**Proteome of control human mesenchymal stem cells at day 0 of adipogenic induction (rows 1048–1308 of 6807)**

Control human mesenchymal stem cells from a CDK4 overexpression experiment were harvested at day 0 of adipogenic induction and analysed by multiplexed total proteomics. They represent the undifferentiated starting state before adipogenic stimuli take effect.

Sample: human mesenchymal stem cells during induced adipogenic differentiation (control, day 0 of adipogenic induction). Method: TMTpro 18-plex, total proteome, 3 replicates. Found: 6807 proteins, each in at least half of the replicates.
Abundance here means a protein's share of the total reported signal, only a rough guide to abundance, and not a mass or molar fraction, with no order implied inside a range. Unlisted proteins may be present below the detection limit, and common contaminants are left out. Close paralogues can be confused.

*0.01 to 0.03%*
symbol	accession	protein
ABCD3	P28288	ATP-binding cassette sub-family D member 3
ABLIM3	O94929	Actin-binding LIM protein 3
ACAD8	Q9UKU7	Isobutyryl-CoA dehydrogenase, mitochondrial
ADRM1	Q16186	Proteasomal ubiquitin receptor ADRM1
AFDN	P55196	Afadin
AGPS	O00116	Alkyldihydroxyacetonephosphate synthase, peroxisomal
AHCY	P23526	Adenosylhomocysteinase
ANKFY1	Q9P2R3	Rabankyrin-5
ARFGAP1	Q8N6T3	ADP-ribosylation factor GTPase-activating protein 1
ARHGAP18	Q8N392	Rho GTPase-activating protein 18
ARID1A	O14497	AT-rich interactive domain-containing protein 1A
ARID1B	Q8NFD5	AT-rich interactive domain-containing protein 1B
ARMCX2	Q7L311	Armadillo repeat-containing X-linked protein 2
ARPC2	O15144	Actin-related protein 2/3 complex subunit 2
ARPC4	P59998	Actin-related protein 2/3 complex subunit 4
ATP2B4	P23634	Plasma membrane calcium-transporting ATPase 4
ATP5F1D	P30049	ATP synthase F(1) complex subunit delta, mitochondrial
ATP5PB	P24539	ATP synthase peripheral stalk subunit b, mitochondrial
ATP6V1C1	P21283	V-type proton ATPase subunit C 1
BANF1	O75531	Barrier-to-autointegration factor
BASP1	P80723	Brain acid soluble protein 1
BICD2	Q8TD16	Protein bicaudal D homolog 2
BTF3	P20290	Transcription factor BTF3
BUB3	O43684	Mitotic checkpoint protein BUB3
BZW2	Q9Y6E2	eIF5-mimic protein 1
CACNA2D1	P54289	Voltage-dependent calcium channel subunit alpha-2/delta-1
CCDC124	Q96CT7	Coiled-coil domain-containing protein 124
CCDC9	Q9Y3X0	Coiled-coil domain-containing protein 9
CCPG1	Q9ULG6	Cell cycle progression protein 1
CD151	P48509	CD151 antigen
CDKN2AIP	Q9NXV6	CDKN2A-interacting protein
CEBPZ	Q03701	CCAAT/enhancer-binding protein zeta
CEMIP2	Q9UHN6	Cell surface hyaluronidase CEMIP2
CHERP	Q8IWX8	Calcium homeostasis endoplasmic reticulum protein
CLIC1	O00299	Chloride intracellular channel protein 1
CLIP2	Q9UDT6	CAP-Gly domain-containing linker protein 2
CMPK1	P30085	UMP-CMP kinase
COL16A1	Q07092	Collagen alpha-1(XVI) chain
COPE	O14579	Coatomer subunit epsilon
CPOX	P36551	Oxygen-dependent coproporphyrinogen-III oxidase, mitochondrial
CSE1L	P55060	Exportin-2
CTSC	P53634	Dipeptidyl peptidase 1
CTSL	P07711	Procathepsin L
DAP3	P51398	Small ribosomal subunit protein mS29
DDX31	Q9H8H2	ATP-dependent DNA helicase DDX31
DHCR7	Q9UBM7	7-dehydrocholesterol reductase
DHRS7	Q9Y394	Dehydrogenase/reductase SDR family member 7
DHX30	Q7L2E3	ATP-dependent RNA helicase DHX30
DHX8	Q14562	ATP-dependent RNA helicase DHX8
DNAJA2	O60884	DnaJ homolog subfamily A member 2
DNAJB11	Q9UBS4	DnaJ homolog subfamily B member 11
DNAJC11	Q9NVH1	DnaJ homolog subfamily C member 11
DNM2	P50570	Dynamin-2
DNMT1	P26358	DNA (cytosine-5)-methyltransferase 1
DSTN	P60981	Destrin
DYNC1LI2	O43237	Cytoplasmic dynein 1 light intermediate chain 2
EBNA1BP2	Q99848	Probable rRNA-processing protein EBP2
ECM1	Q16610	Extracellular matrix protein 1
EEF1B2	P24534	Elongation factor 1-beta
EHD4	Q9H223	EH domain-containing protein 4
EHMT2	Q96KQ7	Histone-lysine N-methyltransferase EHMT2
EIF2B3	Q9NR50	Translation initiation factor eIF2B subunit gamma
EIF3J	O75822	Eukaryotic translation initiation factor 3 subunit J
EIF5	P55010	Eukaryotic translation initiation factor 5
ELAC2	Q9BQ52	Zinc phosphodiesterase ELAC protein 2
ERBIN	Q96RT1	Erbin
ERLIN2	O94905	Erlin-2
ERO1A	Q96HE7	ERO1-like protein alpha
FMNL2	Q96PY5	Formin-like protein 2
FYTTD1	Q96QD9	UAP56-interacting factor
GBE1	Q04446	1,4-alpha-glucan-branching enzyme
GLS	O94925	Glutaminase kidney isoform, mitochondrial
GOLM1	Q8NBJ4	Golgi membrane protein 1
GOLM2	Q6P4E1	Protein GOLM2
GPX1	P07203	Glutathione peroxidase 1
GSTP1	P09211	Glutathione S-transferase P
HEATR1	Q9H583	HEAT repeat-containing protein 1
HERC6	Q8IVU3	Probable E3 ubiquitin-protein ligase HERC6
HGS	O14964	Hepatocyte growth factor-regulated tyrosine kinase substrate
HIBADH	P31937	3-hydroxyisobutyrate dehydrogenase, mitochondrial
IDH3B	O43837	Isocitrate dehydrogenase [NAD] subunit beta, mitochondrial
IFIH1	Q9BYX4	Interferon-induced helicase C domain-containing protein 1
IGFBP7	Q16270	Insulin-like growth factor-binding protein 7
IK	Q13123	Protein Red
ILK	Q13418	Scaffold protein ILK
ILVBL	A1L0T0	2-hydroxyacyl-CoA lyase 2
IMPDH2	P12268	Inosine-5'-monophosphate dehydrogenase 2
INS	P01308	Insulin
ITSN1	Q15811	Intersectin-1
KDM3B	Q7LBC6	Lysine-specific demethylase 3B
KLC1	Q07866	Kinesin light chain 1
KMT2A	Q03164	Histone-lysine N-methyltransferase 2A
KYAT3	Q6YP21	Kynurenine--oxoglutarate transaminase 3
LACTB	P83111	Serine beta-lactamase-like protein LACTB, mitochondrial
LAMTOR2	Q9Y2Q5	Ragulator complex protein LAMTOR2
LDHB	P07195	L-lactate dehydrogenase B chain
LDLR	P01130	Low-density lipoprotein receptor
MAD1L1	Q9Y6D9	Mitotic spindle assembly checkpoint protein MAD1
MAGED2	Q9UNF1	Melanoma-associated antigen D2
MAGT1	Q9H0U3	Dolichyl-diphosphooligosaccharide--protein glycosyltransferase subunit MAGT1
MAN1A1	P33908	Mannosyl-oligosaccharide 1,2-alpha-mannosidase IA
MAP7D1	Q3KQU3	MAP7 domain-containing protein 1
MAPRE1	Q15691	Microtubule-associated protein RP/EB family member 1
MARS1	P56192	Methionine--tRNA ligase, cytoplasmic
MAT2A	P31153	S-adenosylmethionine synthase isoform type-2
MCCC1	Q96RQ3	Methylcrotonoyl-CoA carboxylase subunit alpha, mitochondrial
MCCC2	Q9HCC0	Methylcrotonoyl-CoA carboxylase beta chain, mitochondrial
MCM3	P25205	DNA replication licensing factor MCM3
MIB1	Q86YT6	E3 ubiquitin-protein ligase MIB1
MICAL2	O94851	[F-actin]-monooxygenase MICAL2
MIPEP	Q99797	Mitochondrial intermediate peptidase
MMUT	P22033	Methylmalonyl-CoA mutase, mitochondrial
MOV10	Q9HCE1	Helicase MOV-10
MPHOSPH10	O00566	U3 small nucleolar ribonucleoprotein protein MPP10
MRE11	P49959	Double-strand break repair protein MRE11
MRPL2	Q5T653	Large ribosomal subunit protein uL2m
MRPS15	P82914	Small ribosomal subunit protein uS15m
MRPS27	Q92552	Small ribosomal subunit protein mS27
MSH2	P43246	DNA mismatch repair protein Msh2
MTAP	Q13126	S-methyl-5'-thioadenosine phosphorylase
MTOR	P42345	Serine/threonine-protein kinase mTOR
MXRA8	Q9BRK3	Matrix remodeling-associated protein 8
NANS	Q9NR45	N-acetylneuraminate-9-phosphate synthase
NAPG	Q99747	Gamma-soluble NSF attachment protein
NCAPH	Q15003	Condensin complex subunit 2
NCOA5	Q9HCD5	Nuclear receptor coactivator 5
NCOR2	Q9Y618	Nuclear receptor corepressor 2
NDUFB10	O96000	NADH dehydrogenase [ubiquinone] 1 beta subcomplex subunit 10
NDUFS8	O00217	NADH dehydrogenase [ubiquinone] iron-sulfur protein 8, mitochondrial
NFS1	Q9Y697	Cysteine desulfurase
NFXL1	Q6ZNB6	NF-X1-type zinc finger protein NFXL1
NMI	Q13287	N-myc-interactor
NOL8	Q76FK4	Nucleolar protein 8
NOP9	Q86U38	Nucleolar protein 9
NQO1	P15559	NAD(P)H dehydrogenase [quinone] 1
NSRP1	Q9H0G5	Nuclear speckle splicing regulatory protein 1
NSUN2	Q08J23	RNA cytosine C(5)-methyltransferase NSUN2
NUMB	P49757	Protein numb homolog
NUP133	Q8WUM0	Nuclear pore complex protein Nup133
NUP214	P35658	Nuclear pore complex protein Nup214
NUP88	Q99567	Nuclear pore complex protein Nup88
OSBPL8	Q9BZF1	Oxysterol-binding protein-related protein 8
PCBP2	Q15366	Poly(rC)-binding protein 2
PDHB	P11177	Pyruvate dehydrogenase E1 component subunit beta, mitochondrial
PFN2	P35080	Profilin-2
PHF5A	Q7RTV0	PHD finger-like domain-containing protein 5A
PLAA	Q9Y263	Phospholipase A-2-activating protein
POFUT1	Q9H488	GDP-fucose protein O-fucosyltransferase 1
POGZ	Q7Z3K3	Pogo transposable element with ZNF domain
POLR1A	O95602	DNA-directed RNA polymerase I subunit RPA1
POP1	Q99575	Ribonucleases P/MRP protein subunit POP1
PPA1	Q15181	Inorganic pyrophosphatase
PPP1R9B	Q96SB3	Neurabin-2
PRDX4	Q13162	Peroxiredoxin-4
PRDX6	P30041	Peroxiredoxin-6
PRKAR1A	P10644	cAMP-dependent protein kinase type I-alpha regulatory subunit
PRPF3	O43395	U4/U6 small nuclear ribonucleoprotein Prp3
PRPF31	Q8WWY3	U4/U6 small nuclear ribonucleoprotein Prp31
PRPF40A	O75400	Pre-mRNA-processing factor 40 homolog A
PRRC2B	Q5JSZ5	Protein PRRC2B
PSMB5	P28074	Proteasome subunit beta type-5
PSMD13	Q9UNM6	26S proteasome non-ATPase regulatory subunit 13
PSME3	P61289	Proteasome activator complex subunit 3
PTGES3	Q15185	Prostaglandin E synthase 3
PUF60	Q9UHX1	Poly(U)-binding-splicing factor PUF60
QKI	Q96PU8	KH domain-containing RNA-binding protein QKI
QSOX1	O00391	Sulfhydryl oxidase 1
RAB10	P61026	Ras-related protein Rab-10
RAB1B	Q9H0U4	Ras-related protein Rab-1B
RAN	P62826	GTP-binding nuclear protein Ran
RANGAP1	P46060	Ran GTPase-activating protein 1
RBM6	P78332	RNA-binding protein 6
RDH11	Q8TC12	Retinol dehydrogenase 11
RDH13	Q8NBN7	Retinol dehydrogenase 13
RMDN3	Q96TC7	Regulator of microtubule dynamics protein 3
RNF40	O75150	E3 ubiquitin-protein ligase BRE1B
RNPS1	Q15287	RNA-binding protein with serine-rich domain 1
ROCK2	O75116	Rho-associated protein kinase 2
RP2	O75695	Protein XRP2
RPA2	P15927	Replication protein A 32 kDa subunit
RPF2	Q9H7B2	Ribosome production factor 2 homolog
RPL22	P35268	Large ribosomal subunit protein eL22
RPL38	P63173	Large ribosomal subunit protein eL38
RPLP2	P05387	Large ribosomal subunit protein P2
RRP1	P56182	Ribosomal RNA processing protein 1 homolog A
RRP9	O43818	U3 small nucleolar RNA-interacting protein 2
RSAD2	Q8WXG1	S-adenosylmethionine-dependent nucleotide dehydratase RSAD2
RSF1	Q96T23	Remodeling and spacing factor 1
S100A6	P06703	Protein S100-A6
SACM1L	Q9NTJ5	Phosphatidylinositol-3-phosphatase SAC1
SCAF1	Q9H7N4	Splicing factor, arginine/serine-rich 19
SCAF11	Q99590	Protein SCAF11
SCARB2	Q14108	Lysosome membrane protein 2
SCCPDH	Q8NBX0	Saccharopine dehydrogenase-like oxidoreductase
SCP2	P22307	Sterol carrier protein 2
SCUBE3	Q8IX30	Signal peptide, CUB and EGF-like domain-containing protein 3
SDAD1	Q9NVU7	Protein SDA1 homolog
SDCBP	O00560	Syntenin-1
SEC16A	O15027	Protein transport protein Sec16A
SEC24D	O94855	Protein transport protein Sec24D
SEC61A1	P61619	Protein transport protein Sec61 subunit alpha isoform 1
SEPTIN2	Q15019	Septin-2
SF1	Q15637	Splicing factor 1
SH3BGRL3	Q9H299	SH3 domain-binding glutamic acid-rich-like protein 3
SH3KBP1	Q96B97	SH3 domain-containing kinase-binding protein 1
SLC25A5	P05141	ADP/ATP translocase 2
SLC3A2	P08195	Amino acid transporter heavy chain SLC3A2
SMARCA4	P51532	SWI/SNF-related matrix-associated actin-dependent regulator of chromatin subfamily A member 4
SMARCC1	Q92922	SWI/SNF complex subunit SMARCC1
SMTN	P53814	Smoothelin
SNRPA	P09012	U1 small nuclear ribonucleoprotein A
SNRPB	P14678	Small nuclear ribonucleoprotein-associated proteins B and B'
SNRPD3	P62318	Small nuclear ribonucleoprotein Sm D3
SNX6	Q9UNH7	Sorting nexin-6
SOD1	P00441	Superoxide dismutase [Cu-Zn]
SPTLC1	O15269	Serine palmitoyltransferase 1
SPTLC2	O15270	Serine palmitoyltransferase 2
SRP14	P37108	Signal recognition particle 14 kDa protein
SRPRB	Q9Y5M8	Signal recognition particle receptor subunit beta
STOM	P27105	Stomatin
STUB1	Q9UNE7	E3 ubiquitin-protein ligase CHIP
STX18	Q9P2W9	Syntaxin-18
STXBP3	O00186	Syntaxin-binding protein 3
SUN2	Q9UH99	SUN domain-containing protein 2
SUPT5H	O00267	Transcription elongation factor SPT5
SYNE3	Q6ZMZ3	Nesprin-3
TACC1	O75410	Transforming acidic coiled-coil-containing protein 1
TAF15	Q92804	TATA-binding protein-associated factor 2N
TAGLN	Q01995	Transgelin
TCEA1	P23193	Transcription elongation factor A protein 1
TCIRG1	Q13488	V-type proton ATPase 116 kDa subunit a 3
THOC2	Q8NI27	THO complex subunit 2
TIMP1	P01033	Metalloproteinase inhibitor 1
TJP2	Q9UDY2	Tight junction protein 2
TMED9	Q9BVK6	Transmembrane emp24 domain-containing protein 9
TMX1	Q9H3N1	Thioredoxin-related transmembrane protein 1
TNPO1	Q92973	Transportin-1
TRIO	O75962	Triple functional domain protein
TRRAP	Q9Y4A5	Transformation/transcription domain-associated protein
TUBA1C	Q9BQE3	Tubulin alpha-1C chain
TXLNA	P40222	Alpha-taxilin
TYMP	P19971	Thymidine phosphorylase
UBTF	P17480	Nucleolar transcription factor 1
UQCRB	P14927	Cytochrome b-c1 complex subunit 7
UQCRH	P07919	Cytochrome b-c1 complex subunit 6, mitochondrial
UTP20	O75691	Small subunit processome component 20 homolog
VAPB	O95292	Vesicle-associated membrane protein-associated protein B/C
VCAN	P13611	Versican core protein
VWA8	A3KMH1	von Willebrand factor A domain-containing protein 8
WBP11	Q9Y2W2	WW domain-binding protein 11
WDR33	Q9C0J8	pre-mRNA 3' end processing protein WDR33
WDR36	Q8NI36	WD repeat-containing protein 36
WDR74	Q6RFH5	WD repeat-containing protein 74
WDR75	Q8IWA0	WD repeat-containing protein 75
YARS1	P54577	Tyrosine--tRNA ligase, cytoplasmic
YWHAG	P61981	14-3-3 protein gamma
YWHAH	Q04917	14-3-3 protein eta
ZC3H14	Q6PJT7	Zinc finger CCCH domain-containing protein 14
ZC3H4	Q9UPT8	Zinc finger CCCH domain-containing protein 4
ZFR	Q96KR1	Zinc finger RNA-binding protein
ZNFX1	Q9P2E3	NFX1-type zinc finger-containing protein 1